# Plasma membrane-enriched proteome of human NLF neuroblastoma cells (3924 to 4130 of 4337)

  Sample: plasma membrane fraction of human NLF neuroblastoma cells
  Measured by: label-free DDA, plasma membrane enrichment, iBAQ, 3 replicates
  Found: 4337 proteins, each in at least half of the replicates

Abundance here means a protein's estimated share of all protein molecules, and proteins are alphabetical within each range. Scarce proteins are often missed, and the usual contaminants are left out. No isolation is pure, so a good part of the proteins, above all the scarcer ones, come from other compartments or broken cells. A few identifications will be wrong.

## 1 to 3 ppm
AAK1: known location: cell membrane and membrane; ABCA2: known location: endosome membrane and lysosome; ABCF3; ACAD11: known location: peroxisome and mitochondrion; ACAP2: known location: cell membrane and endosome membrane; ACO2: known location: mitochondrion; AFTPH: known location: cytoplasm and perinuclear region; AHCTF1: known location: cytoplasm and nucleus; AKAP1: known location: mitochondrion; AKAP13: known location: cytoplasm and cytosol.
AKAP17A: known location: nucleus; ALDH18A1: known location: mitochondrion; AMOTL1: known location: cell junction and tight junction; ANAPC1; ANAPC5: known location: nucleus and cytoplasm; ANKS1A: known location: cytoplasm and cell projection; APOBEC3C: known location: nucleus and cytoplasm; APPL1: known location: early endosome membrane and nucleus; ARHGEF12: known location: cytoplasm and membrane; ASCC3: known location: nucleus and cytoplasm.
ASPSCR1: known location: endomembrane system and endoplasmic reticulum; ATG7: known location: cytoplasm and preautophagosomal structure; ATP7B: known location: Golgi and late endosome; ATP8B2: known location: cell membrane and endoplasmic reticulum; ATP9A: known location: early endosome membrane and recycling endosome membrane; ATXN2: known location: cytoplasm; ATXN2L: known location: membrane and cytoplasm; BIRC6: known location: Golgi and endosome; BLTP3A: known location: late endosome; C3: known location: secreted and cell surface.
CASD1: known location: Golgi; CASP3: known location: cytoplasm; CCDC93: known location: early endosome; CD2AP: known location: cytoplasm and cytoskeleton; CDC40: known location: nucleus; CDON: known location: cell membrane; CEP131: known location: cytoplasm and cytoskeleton; CEP89: known location: cytoplasm and cytosol; CHAF1A: known location: nucleus; CHN1.
CNOT10: known location: cytoplasm and nucleus; COG4: known location: cytoplasm and cytosol; COIL: known location: nucleus and cajal body; CSDE1: known location: cytoplasm and stress granule; CTBP2: known location: nucleus and synapse; CYP2U1: known location: endoplasmic reticulum and microsome membrane; DCHS1: known location: cell membrane; DDX20: known location: cytoplasm and nucleus; DDX41: known location: nucleus and cytoplasm; DHX29: known location: cytoplasm.
DICER1: known location: cytoplasm and perinuclear region; ECPAS: known location: endoplasmic reticulum and endosome; ECT2: known location: nucleus and cytoplasm; EIF2AK3: known location: endoplasmic reticulum; EIPR1: known location: Golgi; EOGT: known location: endoplasmic reticulum; ERC1: known location: cytoplasm and cytoskeleton; ERN1: known location: endoplasmic reticulum; FAM131B; FAM177A1.
FBXW11: known location: cytoplasm and nucleus; FNDC3B: known location: membrane; GAB2: known location: cytoplasm and cell membrane; GABRA3: known location: postsynaptic cell membrane and cell membrane; GAK: known location: cytoplasm and perinuclear region; GEMIN4: known location: cytoplasm and nucleus; GNL1; GPAM: known location: mitochondrion; GPR155: known location: lysosome; GRIPAP1: known location: early endosome membrane and recycling endosome membrane.
GRPEL1: known location: mitochondrion; HAUS3: known location: cytoplasm and cytoskeleton; HAUS6: known location: cytoplasm and cytoskeleton; HERC2: known location: cytoplasm and cytoskeleton; HERC4: known location: cytoplasm and cytosol; HLTF: known location: cytoplasm and nucleus; HNRNPUL1: known location: nucleus; HOOK2: known location: cytoplasm and cytoskeleton; HOOK3: known location: cytoplasm and cytoskeleton; HSDL2: known location: peroxisome and mitochondrion.
IFI16: known location: nucleus and cytoplasm; IL6ST: known location: cell membrane and secreted; INTS9: known location: nucleus and cytoplasm; IQGAP2; IQGAP3; IRGQ: known location: lysosome and cytoplasmic vesicle; ITGA4: known location: membrane; ITPRIP: known location: cell membrane and nucleus; ITPRIPL1: known location: cell membrane; ITSN2: known location: cytoplasm.
KCNQ5: known location: cell membrane; KIFBP: known location: cytoplasm and cytoskeleton; LAMA5: known location: secreted and extracellular space; LARP4: known location: cytoplasm and stress granule; LIMCH1: known location: cytoplasm and cytoskeleton; LSM14A: known location: cytoplasm and p-body; LTA4H: known location: cytoplasm; MANSC1: known location: membrane; MCMBP: known location: nucleus; MGAT4C: known location: Golgi.
MICALL1: known location: recycling endosome membrane and late endosome membrane; MRE11: known location: nucleus and chromosome; MRPS6: known location: mitochondrion; MTMR9: known location: cytoplasm and cell projection; MYO19: known location: mitochondrion and cytoplasm; N4BP2: known location: cytoplasm; NBR1: known location: cytoplasm and cytoplasmic vesicle; NCDN: known location: cytoplasm and cytosol; NDST1: known location: Golgi; NEBL: known location: cytoplasm.
NELFA: known location: nucleus; NELL2: known location: secreted; NEMF: known location: cytoplasm and cytosol; NETO2: known location: membrane; NHSL2; NRCAM: known location: cell membrane and cell projection; NTRK1: known location: cell membrane and early endosome membrane; NVL: known location: nucleus and nucleoplasm; OGA: known location: nucleus and cytoplasm; ORC2: known location: nucleus.
OSBPL5: known location: endoplasmic reticulum; PAFAH2: known location: cytoplasm and membrane; PALD1: known location: cytoplasm and cytosol; PAPSS1; PARG: known location: nucleus and cytoplasm; PDPK1/PDPK2P: known location: cytoplasm and nucleus; PIBF1: known location: cytoplasm and cytoskeleton; PIGW: known location: endoplasmic reticulum; PIP5K1A: known location: cell membrane and cytoplasm; PLEKHA1: known location: cytoplasm and cell membrane.
PLK1: known location: nucleus and chromosome; PLPPR3: known location: membrane; PNPLA8: known location: endoplasmic reticulum and mitochondrion; POLR1A: known location: nucleus and nucleolus; POLR3B: known location: nucleus and cytoplasm; POM121: known location: nucleus and nuclear pore complex; PPA2: known location: mitochondrion; PPFIA1: known location: cytoplasm and cell cortex; PPP2R5A: known location: cytoplasm and nucleus; PRKCE: known location: cytoplasm and cytoskeleton.
PRKD1: known location: cytoplasm and cell membrane; PRP4K: known location: nucleus and chromosome; PRRC2A: known location: cytoplasm and nucleus; PTK2: known location: cell junction and focal adhesion; PTPN2: known location: endoplasmic reticulum and nucleus; RABL6: known location: cytoplasm and nucleus; RADIL; RAF1: known location: cytoplasm and cell membrane; RASAL2; RASSF8.
RBM34: known location: nucleus and nucleolus; RICTOR: known location: cell membrane and endoplasmic reticulum; RIPOR1: known location: cytoplasm and Golgi; RPAP1: known location: nucleus; RSBN1L: known location: nucleus; SBF1: known location: cytoplasm and perinuclear region; SEC14L1: known location: cytoplasm and Golgi; SEC16A: known location: endoplasmic reticulum and Golgi; SHPK: known location: cytoplasm; SIPA1L3: known location: apical cell membrane.
SLK: known location: cytoplasm; SLTM: known location: nucleus; SMARCD2: known location: nucleus; SPAG9: known location: cytoplasm and perinuclear region; STRIP1: known location: cytoplasm; SUN2: known location: nucleus and endosome membrane; SVIL: known location: cell membrane and cytoplasm; SYN1: known location: synapse and Golgi; TAF15: known location: nucleus and cytoplasm; TANC1: known location: postsynaptic density.
TERF2: known location: nucleus and chromosome; THADA; TMEM151A: known location: endoplasmic reticulum and cell projection; TMEM62: known location: membrane; TMTC2: known location: membrane and endoplasmic reticulum; TMTC4: known location: membrane and endoplasmic reticulum; TNIK: known location: nucleus and cytoplasm; TOMM34: known location: cytoplasm and mitochondrion; TPR: known location: nucleus and nuclear pore complex; TRAPPC9: known location: Golgi and endoplasmic reticulum.
TSC2: known location: lysosome and cytoplasm; TTC21B: known location: cytoplasm and cytoskeleton; TUT4: known location: nucleus and cytoplasm; TXLNA; TYW1; UBE4B: known location: cytoplasm and nucleus; UBR3: known location: membrane; UHRF1: known location: nucleus; USP30: known location: mitochondrion; UTP18: known location: nucleus and nucleolus.
VANGL1: known location: cell membrane; VAV2; VLDLR: known location: cell membrane and membrane; VPS41: known location: endosome membrane and late endosome membrane; VPS8: known location: early endosome; WASF3: known location: cytoplasm and cytoskeleton; WDR46: known location: nucleus and nucleolus; XRN2: known location: nucleus and nucleolus; YARS2: known location: mitochondrion; YTHDC2: known location: cytoplasm and perinuclear region.
ZDHHC2: known location: postsynaptic density and postsynaptic recycling endosome membrane; ZNF22/ZNF605/RBAK: known location: nucleus; ZNF24: known location: nucleus; ZNF598: known location: cytoplasm and cytosol; ZNF638: known location: nucleus; ZNRF1: known location: endosome and lysosome; ZWILCH: known location: chromosome and centromere.